Title: Pseudomonas aeruginosa rlmN, Dual-specificity RNA methyltransferase RlmN

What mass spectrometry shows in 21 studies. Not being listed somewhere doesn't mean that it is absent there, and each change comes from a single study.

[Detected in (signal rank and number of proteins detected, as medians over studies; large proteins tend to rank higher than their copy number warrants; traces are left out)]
cultured cells (Pseudomonas aeruginosa with Pseudomonas phage phiKZ)  #660 of 3000 (2 studies, 560 to 760)
cultured cells (Pseudomonas aeruginosa with Pseudomonas phage WCHPA-P1)  #1100 of 3400 (1 study)
cultured cells  #1400 of 2800 (17 studies, middle half 770 to 1800)

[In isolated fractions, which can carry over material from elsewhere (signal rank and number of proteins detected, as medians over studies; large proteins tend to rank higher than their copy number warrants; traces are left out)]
cultured cells, extracellular vesicles  #280 of 1800 (1 study)

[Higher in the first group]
Pseudomonas aeruginosa cultured in LB medium to early stationary phase; oxaborole-resistant mutant 5 vs wild type: 2.7x (n=4)
Pseudomonas aeruginosa cultured in LB medium to early stationary phase; oxaborole-resistant mutant 7 vs wild type: 2.5x (n=4)
Pseudomonas aeruginosa cultured in LB medium to early stationary phase; oxaborole-resistant mutant 10 vs wild type: 2.6x (n=4)
Pseudomonas aeruginosa cultured in LB medium to early stationary phase; oxaborole-resistant mutant 11 vs wild type: 2.7x (n=4)
Pseudomonas aeruginosa UCBPP-PA14 cells in MOPS minimal medium; nutrient-replete growth vs 48 h nitrogen starvation: 3.2x (n=4)

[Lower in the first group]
Pseudomonas aeruginosa UCBPP-PA14 cells in MOPS minimal medium; 24 h carbon starvation (after nitrogen starvation) vs 48 h nitrogen starvation: 1.6x (n=4)

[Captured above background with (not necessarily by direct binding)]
probe-labelled, biotin-enriched proteins from Pseudomonas aeruginosa PAO1 cells; heme probe IW28 vs DMSO: 2.5x (n=4)